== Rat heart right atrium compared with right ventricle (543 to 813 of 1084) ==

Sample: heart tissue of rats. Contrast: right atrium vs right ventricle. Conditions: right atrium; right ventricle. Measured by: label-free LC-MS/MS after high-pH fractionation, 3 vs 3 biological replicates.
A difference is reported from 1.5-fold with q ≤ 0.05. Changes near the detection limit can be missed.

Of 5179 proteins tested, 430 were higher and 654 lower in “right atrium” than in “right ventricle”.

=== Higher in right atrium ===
  heterogeneous nuclear ribonucleoprotein M (Hnrnpm)  1.9x
  ubiquitin protein ligase E3 component n-recognin 1 (Ubr1)  1.9x
  flightless I homolog (Drosophila) (Flii)  1.9x
  histone cluster 1, H2ai-like1 (ENSRNOG00000045644)  1.9x
  Collagen alpha-1(I) chain (Col1a1)  1.9x
  protein phosphatase 1, regulatory subunit 12C (Ppp1r12c)  1.9x
  cystatin C (Cst3)  1.9x
  telomerase associated protein 1 (Tep1)  1.8x
  complement component 1, r subcomponent (C1r)  1.8x
  integrin alpha V (Itgav)  1.8x
  calreticulin (Calr)  1.8x
  transmembrane emp24 protein transport domain containing 5 (Tmed5)  1.8x
  leucine zipper transcription factor-like 1 (Lztfl1)  1.8x
  coagulation factor IX (F9)  1.8x
  lamin B2 (Lmnb2)  1.8x
  phospholysine phosphohistidine inorganic pyrophosphate phosphatase (Lhpp)  1.8x
  calumenin (Calu)  1.8x
  Inositol (myo)-1(or 4)-monophosphatase 1 (Impa1)  1.8x
  paralemmin 2 (Palm2)  1.8x
  YLP motif containing 1 (Ylpm1)  1.8x
  TSC22 domain family protein 1 (Tsc22d1)  1.8x
  protein phosphatase 1, regulatory subunit 12A (Ppp1r12a)  1.8x
  microtubule-associated protein 6 (Map6)  1.8x
  Uncharacterized protein (ENSRNOG00000046513)  1.8x
  zinc finger, ZZ-type with EF hand domain 1 (Zzef1)  1.8x
  thioredoxin domain containing 5 (endoplasmic reticulum) (Txndc5)  1.8x
  fibulin 2 (Fbln2)  1.8x
  procollagen C-endopeptidase enhancer (Pcolce)  1.8x
  Torsin-1A-interacting protein 2 (Tor1aip2)  1.8x
  acyl-CoA synthetase short-chain family member 2 (Acss2)  1.8x
  USO1 vesicle transport factor (Uso1)  1.8x
  family with sequence similarity 21, member C (Washc2c)  1.8x
  nucleoporin 107 (Nup107)  1.8x
  atlastin GTPase 3 (Atl3)  1.8x
  rabaptin, RAB GTPase binding effector protein 2 (Rabep2)  1.8x
  SWI5-dependent recombination repair 1 (Sfr1)  1.8x
  enabled homolog (Drosophila) (Enah)  1.8x
  very low density lipoprotein receptor (Vldlr)  1.8x
  ubiquilin 2 (Ubqln2)  1.8x
  phosphorylase kinase, beta (Phkb)  1.8x
  family with sequence similarity 3, member C (Fam3c)  1.8x
  Kelch-like protein 41 (Klhl41)  1.8x
  cartilage-associated protein-like (Crtapl1)  1.8x
  canopy FGF signaling regulator 2 (Cnpy2)  1.8x
  Synaptic vesicle membrane protein VAT-1 homolog (Vat1)  1.8x
  transforming growth factor beta 1 induced transcript 1 (Tgfb1i1)  1.8x
  AP2 associated kinase 1 (Aak1)  1.8x
  ATPase, H+ transporting, lysosomal V0 subunit D1 (Atp6v0d1)  1.7x
  similar to alpha-fetoprotein (LOC360919)  1.7x
  coagulation factor XII (Hageman factor) (F12)  1.7x
  dynactin 3 (Dctn3)  1.7x
  lysosomal-associated membrane protein 1 (Lamp1)  1.7x
  major vault protein (Mvp)  1.7x
  Rho GTPase activating protein 35 (Arhgap35)  1.7x
  inter-alpha-trypsin inhibitor heavy chain family, member 4 (Itih4)  1.7x
  zyg-11 family member B, cell cycle regulator (Zyg11b)  1.7x
  ATPase type 13A1 (Atp13a1)  1.7x
  Paralemmin-1 (Palm)  1.7x
  serine/arginine-rich splicing factor 11 (Srsf11)  1.7x
  protein disulfide isomerase family A, member 4 (Pdia4)  1.7x
  protein kinase C and casein kinase substrate in neurons 3 (Pacsin3)  1.7x
  RAB, member RAS oncogene family-like 6 (Rabl6)  1.7x
  uncharacterized LOC102554700 (ENSRNOG00000042170)  1.7x
  Uncharacterized protein (ENSRNOG00000045538)  1.7x
  Very-long-chain enoyl-CoA reductase (Tecr)  1.7x
  diphosphoinositol pentakisphosphate kinase 2 (Ppip5k2)  1.7x
  afamin (Afm)  1.7x
  ankyrin 1, erythrocytic (Ank1)  1.7x
  Transcription intermediary factor 1-beta (Trim28)  1.7x
  cordon-bleu WH2 repeat protein-like 1 (Cobll1)  1.7x
  actinin alpha 2 (Actn2)  1.7x
  annexin A1 (Anxa1)  1.7x
  Histone H2A.Z (H2az1)  1.7x
  elastin microfibril interfacer 1 (Emilin1)  1.7x
  exportin 7 (Xpo7)  1.7x
  HECT and RLD domain containing E3 ubiquitin protein ligase 4 (Herc4)  1.7x
  golgi to ER traffic protein 4 homolog (S. cerevisiae) (Get4)  1.7x
  staphylococcal nuclease and tudor domain containing 1 (Snd1)  1.7x
  coatomer protein complex subunit alpha (Copa)  1.7x
  poly (ADP-ribose) polymerase family, member 4 (Parp4)  1.7x
  cardiomyopathy associated 5 (Cmya5)  1.7x
  phosphatidylinositol-5-phosphate 4-kinase, type II, gamma (Pip4k2c)  1.7x
  transmembrane 9 superfamily protein member 4 (Tm9sf4)  1.7x
  insulin-like growth factor 2 receptor (Igf2r)  1.7x
  glutamine fructose-6-phosphate transaminase 1 (Gfpt1)  1.7x
  trafficking protein particle complex 12 (Trappc12)  1.7x
  EGF-containing fibulin-like extracellular matrix protein 1 (Efemp1)  1.7x
  splicing factor 3a, subunit 1 (Sf3a1)  1.7x
  Sad1 and UNC84 domain containing 1 (Sun1)  1.7x
  coatomer protein complex, subunit beta 1 (Copb1)  1.6x
  Dmx-like 1 (Dmxl1)  1.6x
  proteasome (prosome, macropain) 26S subunit, non-ATPase, 3 (Psmd3)  1.6x
  nucleobindin 1 (Nucb1)  1.6x
  erythrocyte membrane protein band 4.1-like 1 (Epb41l1)  1.6x
  pyridoxal-dependent decarboxylase domain containing 1 (Pdxdc1)  1.6x
  nuclear receptor binding protein 2 (Nrbp2)  1.6x
  fetuin B (Fetub)  1.6x
  zyxin (Zyx)  1.6x
  alpha-1-microglobulin/bikunin precursor (Ambp)  1.6x
  apoptotic chromatin condensation inducer 1 (Acin1)  1.6x
  acyl-CoA binding domain containing 3 (Acbd3)  1.6x
  endoplasmic reticulum protein 44 (Erp44)  1.6x
  DEAH (Asp-Glu-Ala-His) box helicase 9 (Dhx9)  1.6x
  RAB GTPase activating protein 1 (Rabgap1)  1.6x
  palladin, cytoskeletal associated protein (Palld)  1.6x
  reticulocalbin 1, EF-hand calcium binding domain (Rcn1)  1.6x
  A kinase (PRKA) anchor protein 6 (Akap6)  1.6x
  ATP-dependent 6-phosphofructokinase, platelet type (Pfkp)  1.6x
  Plasma protease C1 inhibitor (Serping1)  1.6x
  methylenetetrahydrofolate dehydrogenase (NADP+ dependent) 1-like (Mthfd1l)  1.6x
  UDP-N-acteylglucosamine pyrophosphorylase 1 (Uap1)  1.6x
  Guanine nucleotide-binding protein G(I)/G(S)/G(T) subunit beta-1 (Gnb1)  1.6x
  eukaryotic translation initiation factor 3, subunit M (Eif3m)  1.6x
  collagen, type XIV, alpha 1 (Col14a1)  1.6x
  Gamma-adducin (Add3)  1.6x
  Membrane-associated progesterone receptor component 2 (Pgrmc2)  1.6x
  insulin-like growth factor binding protein, acid labile subunit (Igfals)  1.6x
  serpin peptidase inhibitor, clade A (alpha-1 antiproteinase, antitrypsin), member 4 (Serpina4)  1.6x
  aldehyde dehydrogenase 1 family, member A1 (Aldh1a1)  1.6x
  elongation factor Tu GTP binding domain containing 2 (Eftud2)  1.6x
  Sec23 homolog A (S. cerevisiae) (Sec23a)  1.6x
  golgin B1 (Golgb1)  1.6x
  adducin 2 (beta) (Add2)  1.6x
  KH-type splicing regulatory protein (Khsrp)  1.6x
  golgi brefeldin A resistant guanine nucleotide exchange factor 1 (Gbf1)  1.6x
  signal transducer and activator of transcription 5B (Stat5b)  1.6x
  complement factor H (Cfh)  1.5x
  2,3-bisphosphoglycerate mutase (Bpgm)  1.5x
  GPRIN family member 3 (Gprin3)  1.5x
  RAB2A, member RAS oncogene family (Rab2a)  1.5x
  phosphoribosylformylglycinamidine synthase (Pfas)  1.5x
  Caveolae-associated protein 2 (Cavin2)  1.5x
  Y box binding protein 3 (Ybx3)  1.5x
  Fatty acid synthase (Fasn)  1.5x
  Catalase (Cat)  1.5x
  Carbonic anhydrase 1 (Ca1)  1.5x

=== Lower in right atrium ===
  PTC7 protein phosphatase homolog (S. cerevisiae) (Pptc7)  2.3x
  COX20 cytochrome C oxidase assembly factor (Cox20)  2.3x
  phosphoglucomutase 1 (Pgm1)  2.3x
  GUF1 GTPase homolog (S. cerevisiae) (Guf1)  2.3x
  glutathione S-transferase, theta 2 (Gstt2)  2.3x
  AFG3(ATPase family gene 3)-like 1 (S. cerevisiae) (Afg3l1)  2.3x
  oxidase (cytochrome c) assembly 1-like (Oxa1l)  2.3x
  mitochondrial ribosomal protein L14 (Mrpl14)  2.3x
  translocase of inner mitochondrial membrane 8 homolog A1 (yeast) (Timm8a1)  2.3x
  mitochondrial ribosomal protein L55 (Mrpl55)  2.3x
  succinate-CoA ligase, ADP-forming, beta subunit (Sucla2)  2.3x
  3-oxoacid CoA transferase 1 (Oxct1)  2.3x
  succinate-CoA ligase, alpha subunit (Suclg1)  2.3x
  NADPH-dependent 3-demethoxyubiquinone 3-hydroxylase, mitochondrial (Coq7)  2.3x
  isocitrate dehydrogenase 1 (NADP+), soluble (Idh1)  2.3x
  pyruvate dehydrogenase (lipoamide) beta (Pdhb)  2.3x
  transmembrane protein 143 (Tmem143)  2.3x
  Isovaleryl-CoA dehydrogenase, mitochondrial (Ivd)  2.3x
  periostin, osteoblast specific factor (Postn)  2.3x
  methionine sulfoxide reductase A (Msra)  2.3x
  Dynein light chain 2, cytoplasmic (Dynll2)  2.3x
  DnaJ (Hsp40) homolog, subfamily A, member 3 (Dnaja3)  2.3x
  DnaJ (Hsp40) homolog, subfamily C, member 28 (Dnajc28)  2.3x
  solute carrier family 44 (choline transporter), member 2 (Slc44a2)  2.3x
  leucine-rich pentatricopeptide repeat containing (Lrpprc)  2.3x
  AFG3-like AAA ATPase 2 (Afg3l2)  2.3x
  Small ribosomal subunit protein uS15m (Mrps15)  2.3x
  Small ribosomal subunit protein uS19 (Rps15)  2.3x
  Uncharacterized protein (ENSRNOG00000022637)  2.3x
  chromatin accessibility complex 1 (Chrac1)  2.3x
  phosphatase, orphan 1 (Phospho1)  2.3x
  mitochondrial ribosomal protein S11 (Mrps11)  2.3x
  dual specificity phosphatase 23 (Dusp23)  2.3x
  Myotubularin (Mtm1)  2.3x
  glioblastoma amplified sequence (Gbas)  2.3x
  calcium channel, voltage-dependent, beta 2 subunit (Cacnb2)  2.3x
  mitochondrial ribosomal protein L53 (Mrpl53)  2.2x
  peroxisomal biogenesis factor 19-like (PxF)  2.2x
  Cytochrome c oxidase subunit 6C-2 (Cox6c2)  2.2x
  Prohibitin 1 (Phb1)  2.2x
  SH3 domain-containing kinase-binding protein 1 (Sh3kbp1)  2.2x
  SPRY domain-containing protein 4 (Spryd4)  2.2x
  GTP binding protein 6 (putative) (Gtpbp6)  2.2x
  syntrophin, alpha 1 (Snta1)  2.2x
  Dehydrogenase/reductase SDR family member 7C (Dhrs7c)  2.2x
  apolipoprotein O (Apoo)  2.2x
  Elongation factor Tu, mitochondrial (Tufm)  2.2x
  NADH dehydrogenase (ubiquinone) Fe-S protein 5 (Ndufs5b)  2.2x
  migration and invasion enhancer 1 (Mien1)  2.2x
  ATP synthase mitochondrial F1 complex assembly factor 1 (Atpaf1)  2.2x
  mitochondrial ribosomal protein L27 (Mrpl27)  2.2x
  mitochondrial ribosomal protein S22 (Mrps22)  2.2x
  protein tyrosine phosphatase, mitochondrial 1 (Ptpmt1)  2.2x
  mitochondrial translational initiation factor 2 (Mtif2)  2.2x
  nicotinamide nucleotide adenylyltransferase 3 (Nmnat3)  2.2x
  G elongation factor, mitochondrial 1 (Gfm1)  2.2x
  ubiquinol-cytochrome c reductase complex assembly factor 2 (Uqcc2)  2.2x
  ATP synthase, H+ transporting, mitochondrial F1 complex, gamma polypeptide 1 (Atp5c1)  2.2x
  Large ribosomal subunit protein mL37 (Mrpl37)  2.2x
  Protein FAM210A (Fam210a)  2.2x
  Stress-70 protein, mitochondrial (Hspa9)  2.2x
  multivesicular body subunit 12B (Mvb12b)  2.2x
  filamin binding LIM protein 1 (Fblim1)  2.2x
  Mitochondrial intermembrane space import and assembly protein 40 (Chchd4)  2.2x
  FUN14 domain-containing protein 1 (Fundc1)  2.2x
  Large ribosomal subunit protein uL24m (Mrpl24)  2.2x
  apolipoprotein O-like (Apool)  2.2x
  peroxiredoxin 3 (Prdx3)  2.2x
  mitochondrial ribosomal protein L4 (Mrpl4)  2.1x
  Long-chain-fatty-acid--CoA ligase 1 (Acsl1)  2.1x
  zinc binding alcohol dehydrogenase, domain containing 2 (Zadh2)  2.1x
  enoyl CoA hydratase domain containing 2 (Echdc2)  2.1x
  Pro-adrenomedullin (Adm)  2.1x
  coenzyme Q4 (Coq4)  2.1x
  Lambda-crystallin homolog (Cryl1)  2.1x
  lactate dehydrogenase D (Ldhd)  2.1x
  bolA family member 3 (Bola3)  2.1x
  similar to LSM5 homolog, U6 small nuclear RNA associated (Lsm5)  2.1x
  electron-transfer-flavoprotein, alpha polypeptide (Etfa)  2.1x
  perilipin 4 (Plin4)  2.1x
  3-oxoacyl-[acyl-carrier-protein] reductase (Cbr4)  2.1x
  Deoxyhypusine synthase (Dhps)  2.1x
  La ribonucleoprotein domain family, member 4 (Larp4)  2.1x
  2-oxoglutarate dehydrogenase complex component E1 (Ogdh)  2.1x
  Sodium/potassium-transporting ATPase subunit alpha-2 (Atp1a2)  2.1x
  Atypical kinase COQ8A, mitochondrial (Coq8a)  2.1x
  Oxaloacetate tautomerase FAHD1, mitochondrial (Fahd1)  2.1x
  Small integral membrane protein 12 (Smim12)  2.1x
  ADP-ribosylation factor 6 (Arf6)  2.1x
  dihydrolipoamide branched chain transacylase E2 (Dbt)  2.1x
  Regulator of cell cycle RGCC (Rgcc)  2.1x
  peroxiredoxin 5 (Prdx5)  2.1x
  intersectin 2 (Itsn2)  2.1x
  mitochondrial ribosomal protein L28 (Mrpl28)  2.1x
  Uncharacterized protein (ENSRNOG00000023227)  2.1x
  actin-binding LIM protein 1 (Ablim1)  2.1x
  retinol saturase (all trans retinol 13,14 reductase) (Retsat)  2.1x
  Large ribosomal subunit protein mL46 (Mrpl46)  2.1x
  60 kDa heat shock protein, mitochondrial (Hspd1)  2.1x
  limb bud and heart development (Lbh)  2.1x
  SEC31 homolog B (S. cerevisiae) (Sec31b)  2.1x
  nicotinamide nucleotide transhydrogenase (Nnt)  2.1x
  Non-selective voltage-gated ion channel VDAC1 (Vdac1)  2.1x
  RAP1 GTPase activating protein 2 (Rap1gap2)  2.1x
  mitochondrial ribosomal protein L20 (Mrpl20)  2x
  coenzyme Q9 (Coq9)  2x
  pantothenate kinase 4 (Pank4)  2x
  transcription elongation factor, mitochondrial (Tefm)  2x
  Large ribosomal subunit protein mL40 (Mrpl40)  2x
  calsequestrin 2 (cardiac muscle) (Casq2)  2x
  NADH dehydrogenase [ubiquinone] iron-sulfur protein 2, mitochondrial (Ndufs2)  2x
  propionyl CoA carboxylase, beta polypeptide (Pccb)  2x
  leucyl-tRNA synthetase 2, mitochondrial (Lars2)  2x
  Glutaredoxin-2, mitochondrial (Glrx2)  2x
  acyl-CoA thioesterase 8 (Acot8)  2x
  ATP synthase, H+ transporting, mitochondrial Fo complex, subunit d (Atp5h)  2x
  methylmalonic aciduria (cobalamin deficiency) cblA type (Mmaa)  2x
  glutaryl-CoA dehydrogenase (Gcdh)  2x
  glutamic-oxaloacetic transaminase 1, soluble (Got1)  2x
  isocitrate dehydrogenase 3 (NAD+) alpha (Idh3a)  2x
  RGD1565784  2x
  isocitrate dehydrogenase 3 (NAD), gamma (Idh3g)  2x
  ATP synthase peripheral stalk subunit b, mitochondrial (Atp5pb)  2x
  DnaJ (Hsp40) homolog, subfamily C, member 19 (Dnajc19)  2x
  Aconitate hydratase, mitochondrial (Aco2)  2x
  thiopurine S-methyltransferase (Tpmt)  2x
  FAD-linked sulfhydryl oxidase ALR (Gfer)  2x
  aldehyde dehydrogenase 6 family, member A1 (Aldh6a1)  2x
  peroxisomal trans-2-enoyl-CoA reductase (Pecr)  2x
  acyl-CoA dehydrogenase family, member 9 (Acad9)  2x
  mitochondrial ribosomal protein L32 (Mrpl32)  2x
  GNAS complex locus (Gnas)  2x
  ras-related C3 botulinum toxin substrate 1 (Rac1)  2x
  ATP-binding cassette, subfamily B (MDR/TAP), member 7 (Abcb7)  2x
  CD36 molecule (thrombospondin receptor) (Cd36)  2x